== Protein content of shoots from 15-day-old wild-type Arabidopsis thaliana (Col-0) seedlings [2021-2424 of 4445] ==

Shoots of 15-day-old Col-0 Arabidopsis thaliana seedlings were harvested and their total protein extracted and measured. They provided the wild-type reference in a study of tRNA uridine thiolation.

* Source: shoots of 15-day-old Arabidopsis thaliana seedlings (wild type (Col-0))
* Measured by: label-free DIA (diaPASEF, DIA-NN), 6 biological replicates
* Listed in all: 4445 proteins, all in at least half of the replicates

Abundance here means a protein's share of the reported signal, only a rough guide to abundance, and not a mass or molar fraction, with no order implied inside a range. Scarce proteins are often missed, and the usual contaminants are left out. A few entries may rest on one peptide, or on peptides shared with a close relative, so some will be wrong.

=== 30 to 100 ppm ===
symbol	protein
4CLL9	4-coumarate--CoA ligase-like 9
AAO2	Indole-3-acetaldehyde oxidase
AARE	Acylamino-acid-releasing enzyme
ABC1	Protein ABC transporter 1, mitochondrial
ABC1K3	Protein ACTIVITY OF BC1 COMPLEX KINASE 3, chloroplastic
ABCC14	ABC transporter C family member 14
ABCG37	ABC transporter G family member 37
ABCG7	ABC transporter G family member 7
ABCI8	Iron-sulfur cluster assembly SufBD family protein ABCI8, chloroplastic
ACA4	Calcium-transporting ATPase 4, plasma membrane-type
ACBP4	Acyl-CoA-binding domain-containing protein 4
ACC1	Acetyl-CoA carboxylase 1
ACX3	Acyl-coenzyme A oxidase 3, peroxisomal
ADNT1	Mitochondrial adenine nucleotide transporter ADNT1
AGD9	Probable ADP-ribosylation factor GTPase-activating protein AGD9
AGO1	Protein argonaute 1
AHA3	ATPase 3, plasma membrane-type
AHA6	ATPase 6, plasma membrane-type
AK1	Aspartokinase 1, chloroplastic
AL4	PHD finger protein ALFIN-LIKE 4
ALDH3I1	Aldehyde dehydrogenase family 3 member I1, chloroplastic
ALY1	THO complex subunit 4A
AP4M	AP-4 complex subunit mu
APK1	Adenylyl-sulfate kinase 1, chloroplastic
APR2	5'-adenylylsulfate reductase 2, chloroplastic
APY2	Apyrase 2
ARL8B	ADP-ribosylation factor-like protein 8b
ARP2	Large ribosomal subunit protein uL3y
ARP4	Actin-related protein 4
ARV2	Protein ARV 2
At1g06640	1-aminocyclopropane-1-carboxylate oxidase homolog 2
At1g06760	Histone H1.1
At1g07360	Zinc finger CCCH domain-containing protein 4
At1g22430	Alcohol dehydrogenase-like 1
At1g26850	Probable methyltransferase PMT2
At1g28350	Tyrosine--tRNA ligase 2, cytoplasmic
At1g36730	Probable eukaryotic translation initiation factor 5-1
At1g43560	Thioredoxin Y2, chloroplastic
At1g48610	Putative DNA-binding protein At1g48610
At1g49140	NADH dehydrogenase [ubiquinone] 1 beta subcomplex subunit 10-A
At1g54220	Dihydrolipoyllysine-residue acetyltransferase component 3 of pyruvate dehydrogenase complex, mitochondrial
At1g60420	Probable nucleoredoxin 1
At1g64710	Alcohol dehydrogenase-like 4
At1g65010	Putative WEB family protein At1g65010, chloroplastic
At1g76200	NADH dehydrogenase [ubiquinone] 1 beta subcomplex subunit 2
At2g05830	Methylthioribose-1-phosphate isomerase
At2g18110	Elongation factor 1-delta 2
At2g20280	Zinc finger CCCH domain-containing protein 21
At2g29340	Tropinone reductase homolog At2g29340
At2g35010	Thioredoxin O1, mitochondrial
At2g37500	Arginine biosynthesis bifunctional protein ArgJ, chloroplastic
At2g45640	Histone deacetylase complex subunit SAP18
AT2S3	2S seed storage protein 3
At3g02770	Putative 4-hydroxy-4-methyl-2-oxoglutarate aldolase 1
At3g02880	Probable inactive receptor kinase At3g02880
At3g12260	NADH dehydrogenase [ubiquinone] 1 alpha subcomplex subunit 6
At3g15980	Coatomer subunit beta'-3
At3g18410	NADH dehydrogenase [ubiquinone] 1 beta subcomplex subunit 10-B
At3g23300	Probable methyltransferase PMT1
At3g51070	Probable methyltransferase PMT27
At4g17830	Acetylornithine deacetylase
At4g18030	Probable methyltransferase PMT14
At4g20830	Berberine bridge enzyme-like 19
At4g24780	Probable pectate lyase 18
At4g27270	Probable NAD(P)H dehydrogenase (quinone) FQR1-like 1
At4g34730	Probable ribosome-binding factor A, chloroplastic
At4g36390	CDK5RAP1-like protein
At5g10290	Probable LRR receptor-like serine/threonine-protein kinase At5g10290
At5g14050	U3 small nucleolar RNA-associated protein 18 homolog
At5g14590	Isocitrate dehydrogenase [NADP], chloroplastic/mitochondrial
At5g16400	Thioredoxin F2, chloroplastic
At5g16450	Putative 4-hydroxy-4-methyl-2-oxoglutarate aldolase 2
At5g16590	Probable inactive receptor kinase At5g16590
At5g23250	Succinate--CoA ligase [ADP-forming] subunit alpha-2, mitochondrial
At5g42850	Thioredoxin-like protein Clot
At5g43745	Putative ion channel POLLUX-like 2
At5g44380	Berberine bridge enzyme-like 24
At5g53140	Probable protein phosphatase 2C 76
At5g64460	Phosphoglycerate mutase-like protein 1
At5g66470	GTPase ERA-like, chloroplastic
ATHB-53	Homeobox-leucine zipper protein ATHB-53
ATJ3	Chaperone protein dnaJ 3
ATO	Splicing factor SF3a60 homolog
ATP6	ATP synthase small subunit 6-A, mitochondrial
ATR2	NADPH--cytochrome P450 reductase 2
BAM2	Beta-amylase 2, chloroplastic
BCAT4	Methionine aminotransferase BCAT4
BCAT5	Branched-chain-amino-acid aminotransferase 5, chloroplastic
BETAA-AD	Beta-adaptin-like protein A
BGLU42	Beta-glucosidase 42
BHLH154	Transcription factor bHLH154
BIG3	Brefeldin A-inhibited guanine nucleotide-exchange protein 3
BIG4	Brefeldin A-inhibited guanine nucleotide-exchange protein 4
BXL4	Beta-D-xylosidase 4
CAD5	Cinnamyl alcohol dehydrogenase 5
CALS9	Callose synthase 9
CAR6	Protein C2-DOMAIN ABA-RELATED 6
CAS1	Cycloartenol synthase
CBP60B	Calmodulin-binding protein 60 B
CBSCBS2	SNF1-related protein kinase regulatory subunit gamma-1-like
CCR1	Cinnamoyl-CoA reductase 1
CCT6B	T-complex protein 1 subunit zeta 2
CDI	Protein CDI
CDKA-1	Cyclin-dependent kinase A-1
CESA3	Cellulose synthase A catalytic subunit 3 [UDP-forming]
COX5B-1	Cytochrome c oxidase subunit 5b-1, mitochondrial
COX5B-2	Cytochrome c oxidase subunit 5b-2, mitochondrial
CPA	N-carbamoylputrescine amidase
CPK13	Calcium-dependent protein kinase 13
CPK6	Calcium-dependent protein kinase 6
CRA1	12S seed storage protein CRA1
CRC	12S seed storage protein CRC
CRR6	Protein CHLORORESPIRATORY REDUCTION 6, chloroplastic
CRR7	Protein CHLORORESPIRATORY REDUCTION 7, chloroplastic
CSI1	Protein CELLULOSE SYNTHASE INTERACTIVE 1
CSN3	COP9 signalosome complex subunit 3
CYB561A	Transmembrane ascorbate ferrireductase 1
CYC1-2	Cytochrome c1 2, heme protein, mitochondrial
CYCLASE1	Cyclase-like protein 1
CYP18-2	Peptidyl-prolyl cis-trans isomerase CYP18-2
CYP79F1	Dihomomethionine N-hydroxylase
CYP97A3	Protein LUTEIN DEFICIENT 5, chloroplastic
DAAT	D-amino-acid transaminase, chloroplastic
DAPB3	Dihydrodipicolinate reductase-like protein CRR1, chloroplastic
DCL	Protein DCL homolog, chloroplastic
DHAR2	Glutathione S-transferase DHAR2
DJA6	Chaperone protein dnaJ A6, chloroplastic
DOX1	Alpha-dioxygenase 1
DRG1	Developmentally-regulated G-protein 1
DRG3	Developmentally-regulated G-protein 3
DRMH1	Dormancy-associated protein homolog 1
DRP2A	Dynamin-2A
DRP3B	Dynamin-related protein 3B
DWF5	7-dehydrocholesterol reductase
EBM	Mannosylglycoprotein endo-beta-mannosidase
ECA1	Calcium-transporting ATPase 1, endoplasmic reticulum-type
ECI2	Enoyl-CoA delta isomerase 2, peroxisomal
EGY2	Probable zinc metalloprotease EGY2, chloroplastic
EIF4B2	Eukaryotic translation initiation factor 4B2
EMB2247	Valine--tRNA ligase, chloroplastic/mitochondrial 2
ENO3	Cytosolic enolase 3
EPSIN1	Clathrin interactor EPSIN 1
ERD15	Protein EARLY RESPONSIVE TO DEHYDRATION 15
ERD7	Protein EARLY-RESPONSIVE TO DEHYDRATION 7, chloroplastic
EXA1	Protein ESSENTIAL FOR POTEXVIRUS ACCUMULATION 1
EXL3	Protein EXORDIUM-like 3
FACE1	CAAX prenyl protease 1 homolog
FACT	Fatty alcohol:caffeoyl-CoA acyltransferase
FAHD1	Oxaloacetate tautomerase FAHD1, mitochondrial
FAP3	Fatty-acid-binding protein 3, chloroplastic
FAX2	Protein FATTY ACID EXPORT 2, chloroplastic
FHY1	Flavin mononucleotide hydrolase 1, chloroplatic
FKBP17-2	Peptidyl-prolyl cis-trans isomerase FKBP17-2, chloroplastic
FKBP53	Peptidyl-prolyl cis-trans isomerase FKBP53
FKFBP	6-phosphofructo-2-kinase/fructose-2,6-bisphosphatase
FOLD4	Bifunctional protein FolD 4, chloroplastic
FSD3	Superoxide dismutase [Fe] 3, chloroplastic
FTIP4	FT-interacting protein 4
FTSZ2-2	Cell division protein FtsZ homolog 2-2, chloroplastic
FUM2	Fumarate hydratase 2
FZL	Probable transmembrane GTPase FZO-like, chloroplastic
GAMMACA3	Gamma carbonic anhydrase 3, mitochondrial
GB210	Nuclear pore complex protein GP210
GC1	Epimerase family protein SDR39U1 homolog, chloroplastic
GER2	Putative GDP-L-fucose synthase 2
GET3A	ATPase GET3A
GGH2	Gamma-glutamyl hydrolase 2
GGR	Heterodimeric geranylgeranyl pyrophosphate synthase small subunit, chloroplastic
GLDH	L-galactono-1,4-lactone dehydrogenase, mitochondrial
GLN1-5	Glutamine synthetase cytosolic isozyme 1-5
GLU2	Ferredoxin-dependent glutamate synthase 2, chloroplastic
GLX2-2	Hydroxyacylglutathione hydrolase cytoplasmic
GLX2-4	Probable hydroxyacylglutathione hydrolase 2, chloroplastic
GNAT8	GCN5-related N-acetyltransferase 8
GPAT4	Glycerol-3-phosphate 2-O-acyltransferase 4
GPP2	(DL)-glycerol-3-phosphatase 2
GPX5	Probable glutathione peroxidase 5
GRXC5	Glutaredoxin-C5, chloroplastic
GRXS14	Monothiol glutaredoxin-S14, chloroplastic
GSNAP	Gamma-soluble NSF attachment protein
GYRA	DNA gyrase subunit A, chloroplastic/mitochondrial
GYRBM	DNA gyrase subunit B, mitochondrial
HACL	2-hydroxyacyl-CoA lyase
HDG8	Homeobox-leucine zipper protein HDG8
HEXO3	Beta-hexosaminidase 3
HIT4	Protein HEAT INTOLERANT 4
HLB1	Protein HLB1
HSP70-17	Heat shock 70 kDa protein 17
IGMT5	Indole glucosinolate O-methyltransferase 5
IGPS	Indole-3-glycerol phosphate synthase, chloroplastic
IMDH2	3-isopropylmalate dehydrogenase 2, chloroplastic
IMPA1	Importin subunit alpha-1
IMPA4	Importin subunit alpha-4
INVE	Alkaline/neutral invertase E, chloroplastic
IQD2	Protein IQ-DOMAIN 2
ISA3	Isoamylase 3, chloroplastic
KEA2	K(+) efflux antiporter 2, chloroplastic
KIN12D	Kinesin-like protein KIN-12D
KOR	Endoglucanase 25
LA1	La protein 1
LACS1	Long chain acyl-CoA synthetase 1
LEC	Lectin-like protein LEC
LPA1	Protein LOW PSII ACCUMULATION 1, chloroplastic
LPA2	Protein LPA2
LPAT2	1-acyl-sn-glycerol-3-phosphate acyltransferase 2
LSM3B	Sm-like protein LSM3B
LTA3	Dihydrolipoyllysine-residue acetyltransferase component 1 of pyruvate dehydrogenase complex, mitochondrial
LTL1	GDSL esterase/lipase LTL1
LTP10	Non-specific lipid-transfer protein 10
LTP6	Non-specific lipid-transfer protein 6
LUH	Transcriptional corepressor LEUNIG_HOMOLOG
LYSA1	Diaminopimelate decarboxylase 1, chloroplastic
MAGO	Protein mago nashi homolog
MAM3	Methylthioalkylmalate synthase 3, chloroplastic
MAP2B	Methionine aminopeptidase 2B
MENB	1,4-dihydroxy-2-naphthoyl-CoA synthase, peroxisomal
MFP2	Peroxisomal fatty acid beta-oxidation multifunctional protein MFP2
MIRO1	Mitochondrial Rho GTPase 1
MLO2	MLO-like protein 2
MMT1	Methionine S-methyltransferase
MORF2	Multiple organellar RNA editing factor 2, chloroplastic
MPK4	Mitogen-activated protein kinase 4
MPPalpha2	Probable mitochondrial-processing peptidase subunit alpha-2, chloroplastic/mitochondrial
MRSA2	Peptide methionine sulfoxide reductase A2
MSI4	WD-40 repeat-containing protein MSI4
MSR1	Protein MANNAN SYNTHESIS-RELATED 1
MT-CYB	Cytochrome b
MTN1	5'-methylthioadenosine nucleosidase
NAA25	N-terminal acetyltransferase B complex auxiliary subunit NAA25
NADP-ME4	NADP-dependent malic enzyme 4, chloroplastic
NAT6	Nucleobase-ascorbate transporter 6
NCA1	Protein NCA1
ND2	NADH-ubiquinone oxidoreductase chain 2
ND4	NADH-ubiquinone oxidoreductase chain 4
ndhA	NAD(P)H-quinone oxidoreductase subunit 1, chloroplastic
NFS2	Cysteine desulfurase 1, chloroplastic
NFYC9/NFYC3	Nuclear transcription factor Y subunit C-9
NHD1	Sodium/proton antiporter 1
NIA1	Nitrate reductase [NADH] 1
NIFS1	Cysteine desulfurase, mitochondrial
NMT3	Phosphoethanolamine N-methyltransferase 3
NPF5.15	Protein NRT1/ PTR FAMILY 5.15
NRPB3	DNA-directed RNA polymerases II, IV and V subunit 3
NSF	Vesicle-fusing ATPase
NSP5	Thiohydroximate-O-sulfate sulfur/sulfate-lyase (nitrile-forming) NSP5
NTF2A	Nuclear transport factor 2A
NUDT3	Nudix hydrolase 3
NUP133	Nuclear pore complex protein NUP133
NUP85	Nuclear pore complex protein NUP85
OEP80	Outer envelope protein 80, chloroplastic
OPR1	12-oxophytodienoate reductase 1
OPR3	12-oxophytodienoate reductase 3
OST1B	Dolichyl-diphosphooligosaccharide--protein glycosyltransferase subunit 1B
OTU2	OVARIAN TUMOR DOMAIN-containing deubiquitinating enzyme 2
OTU5	OVARIAN TUMOR DOMAIN-containing deubiquitinating enzyme 5
OXP1	5-oxoprolinase 1
P4H1	Prolyl 4-hydroxylase 1
P67	Pentatricopeptide repeat-containing protein At4g16390, chloroplastic
PAE11	Pectin acetylesterase 11
PAI1/PAI2	N-(5'-phosphoribosyl)anthranilate isomerase 1, chloroplastic
PAL1	Phenylalanine ammonia-lyase 1
PAO	Pheophorbide a oxygenase, chloroplastic
PAP10	Probable plastid-lipid-associated protein 10, chloroplastic
PAPP5	Serine/threonine-protein phosphatase 5
PAT	Bifunctional aspartate aminotransferase and glutamate/aspartate-prephenate aminotransferase
PBL24	Probable serine/threonine-protein kinase PBL24
PCNA2	Proliferating cell nuclear antigen 2
PCS1	Glutathione gamma-glutamylcysteinyltransferase 1
PDF1A	Peptide deformylase 1A, chloroplastic/mitochondrial
PDIL1-3	Protein disulfide isomerase-like 1-3
PDX2	Probable pyridoxal 5'-phosphate synthase subunit PDX2
PECT1	Ethanolamine-phosphate cytidylyltransferase
PER31	Peroxidase 31
PER49	Peroxidase 49
PER57	Peroxidase 57
PFK7	ATP-dependent 6-phosphofructokinase 7
PGIP1	Polygalacturonase inhibitor 1
PHB4	Prohibitin-4, mitochondrial
PHB6	Prohibitin-6, mitochondrial
PHOS34	Universal stress protein PHOS34
PK	Pyridoxal kinase
PLDDELTA	Phospholipase D delta
PLR1	Pyridoxal reductase, chloroplastic
PME43	Putative pectinesterase/pectinesterase inhibitor 43
PMI1	Protein PLASTID MOVEMENT IMPAIRED 1
PMK	Phosphomevalonate kinase, peroxisomal
PMRT15	Protein arginine N-methyltransferase 1.5
PNSB5	Photosynthetic NDH subunit of subcomplex B 5, chloroplastic
PP2AB2	Serine/threonine protein phosphatase 2A 55 kDa regulatory subunit B beta isoform
PPH1	Protein phosphatase 2C 57
PRF5/PRF3	Profilin-5
PRFB1	Peptide chain release factor PrfB1, chloroplastic
PRMT11	Protein arginine N-methyltransferase 1.1
PRP19A	Pre-mRNA-processing factor 19 homolog 1
PRP39-1	Pre-mRNA-processing factor 39-1
PSL5	Probable glucan 1,3-alpha-glucosidase
PSP	Phosphoserine phosphatase, chloroplastic
PTAC6	PLASTID TRANSCRIPTIONALLY ACTIVE protein 6, chloroplastic
PTAC7	Protein PLASTID TRANSCRIPTIONALLY ACTIVE 7
PTI12	PTI1-like tyrosine-protein kinase 2
PUR5	Phosphoribosylformylglycinamidine cyclo-ligase, chloroplastic
PUR7	Phosphoribosylaminoimidazole-succinocarboxamide synthase, chloroplastic
PURA1	Transcription factor Pur-alpha 1
PYD1	Dihydropyrimidine dehydrogenase (NADP(+)), chloroplastic
PYRD	Riboflavin biosynthesis protein PYRD, chloroplastic
QPT	Nicotinate-nucleotide pyrophosphorylase [carboxylating], chloroplastic
RABA1D	Ras-related protein RABA1d
RABD1	Ras-related protein RABD1
RABD2A	Ras-related protein RABD2a
RABF2B	Ras-related protein RABF2b
RABG3E	Ras-related protein RABG3e
RACK1C	Small ribosomal subunit protein RACK1x
RAD23C	Ubiquitin receptor RAD23c
RANGAP1	RAN GTPase-activating protein 1
RBP47C'	Polyadenylate-binding protein RBP47C'
RD19A	Cysteine protease RD19A
RD21B	Probable cysteine protease RD21B
RER2	Protein RETICULATA-RELATED 2, chloroplastic
RER3	Protein RETICULATA-RELATED 3, chloroplastic
RFNR1	Ferredoxin--NADP reductase, root isozyme 1, chloroplastic
RFS5	Probable galactinol--sucrose galactosyltransferase 5
RH5	DEAD-box ATP-dependent RNA helicase 5
RHD3	Protein ROOT HAIR DEFECTIVE 3
RHON1	Rho-N domain-containing protein 1, chloroplastic
RICE1	Protein RISC-INTERACTING CLEARING 3'-5' EXORIBONUCLEASE 1
RNC1	Ribonuclease III domain-containing protein RNC1, chloroplastic
RPL10AC	Large ribosomal subunit protein uL1x
RPL26B	Large ribosomal subunit protein uL24y
RPN1B	26S proteasome non-ATPase regulatory subunit 2 homolog B
RPP2D	Large ribosomal subunit protein P2w
RPS9M	Small ribosomal subunit protein uS9m
RPT2	Root phototropism protein 2
RS2Z33	Serine/arginine-rich splicing factor RS2Z33
RS41	Serine/arginine-rich splicing factor RS41
RTNLB3	Reticulon-like protein B3
RTNLB5	Reticulon-like protein B5
RZ1A	Glycine-rich RNA-binding protein RZ1A
SAP130A/SAP130B	Spliceosome-associated protein 130 A
SAR1B	Small COPII coat GTPase SAR1B
SBE2.1	1,4-alpha-glucan-branching enzyme 2-1, chloroplastic/amyloplastic
SBT1.3	Subtilisin-like protease SBT1.3
SBT1.8	Subtilisin-like protease SBT1.8
SC35	Serine/arginine-rich splicing factor SC35
SCPL26	Serine carboxypeptidase-like 26
SCPL8	Serine carboxypeptidase-like 8
SDRA	Short-chain dehydrogenase/reductase SDRA
SEC221	25.3 kDa vesicle transport protein SEC22-1
SEC23F	Protein transport protein SEC23 F
SEC24B	Protein transport protein SEC24 B
SHM2	Serine hydroxymethyltransferase 2, mitochondrial
SKD1	Protein SUPPRESSOR OF K(+) TRANSPORT GROWTH DEFECT 1
SMT1	Cycloartenol-C-24-methyltransferase
SNF4	Sucrose nonfermenting 4-like protein
SNX2B	Sorting nexin 2B
SOT17	Cytosolic sulfotransferase 17
SPK1	Guanine nucleotide exchange factor SPIKE 1
SPS3	Probable sucrose-phosphate synthase 3
SSL10	Protein STRICTOSIDINE SYNTHASE-LIKE 10
SSL3	Protein STRICTOSIDINE SYNTHASE-LIKE 3
STN7	Serine/threonine-protein kinase STN7, chloroplastic
STT3A	Dolichyl-diphosphooligosaccharide--protein glycosyltransferase subunit STT3A
SUFE1	SufE-like protein 1, chloroplastic/mitochondrial
SUMO2	Small ubiquitin-related modifier 2
SUS1	Sucrose synthase 1
SYP121	Syntaxin-121
SYP132	Syntaxin-132
SYP23	Syntaxin-23
TFCE	Tubulin-folding cofactor E
TIM22-2	Chloroplastic import inner membrane translocase subunit TIM22-2
TL20.3	Thylakoid lumenal protein TL20.3, chloroplastic
TMK3	Receptor-like kinase TMK3
TMK4	Receptor-like kinase TMK4
TMN6	Transmembrane 9 superfamily member 6
TMN7	Transmembrane 9 superfamily member 7
TMN8	Transmembrane 9 superfamily member 8
TOL1	TOM1-like protein 1
TOZ	Protein TORMOZ EMBRYO DEFECTIVE
TPL	Protein TOPLESS
TPR2	Topless-related protein 2
TPR3	Topless-related protein 3
TPS7	Probable alpha,alpha-trehalose-phosphate synthase [UDP-forming] 7
TRM112A	Multifunctional methyltransferase subunit TRM112 homolog A
TRM9	tRNA (carboxymethyluridine(34)-5-O)-methyltransferase
TS2	Threonine synthase 2, chloroplastic
U2B''	U2 small nuclear ribonucleoprotein B''
UBC36	Ubiquitin-conjugating enzyme E2 36
UBP12	Ubiquitin C-terminal hydrolase 12
UBP6	Ubiquitin carboxyl-terminal hydrolase 6
UCH2	Ubiquitin carboxyl-terminal hydrolase 2
UGD4	UDP-glucose 6-dehydrogenase 4
UGE1	Bifunctional UDP-glucose 4-epimerase and UDP-xylose 4-epimerase 1
UGGT	UDP-glucose:glycoprotein glucosyltransferase
UGT72B3	UDP-glycosyltransferase 72B3
UGT73B1	UDP-glycosyltransferase 73B1
UXS4	UDP-glucuronic acid decarboxylase 4
VLN4	Villin-4
VPS32.1	Vacuolar protein sorting-associated protein 32 homolog 1
WDL4	Protein WVD2-like 4
XI-K	Myosin-17
XPO1	Protein EXPORTIN 1A
XTH6	Probable xyloglucan endotransglucosylase/hydrolase protein 6
YBEY	Endoribonuclease YBEY, chloroplastic
YKT61	VAMP-like protein YKT61
ZFN1	Zinc finger CCCH domain-containing protein 33